# 2-Methylthiazolidine-4-carboxylic acid

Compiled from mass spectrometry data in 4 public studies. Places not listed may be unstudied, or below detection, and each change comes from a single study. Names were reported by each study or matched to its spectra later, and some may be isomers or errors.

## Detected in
* T cells (Homo sapiens): 1 study
* IMR-90 cells (Homo sapiens): 1 study
* liver (Mus musculus): 1 study
* cultured cells (Porphyromonas gingivalis): 1 study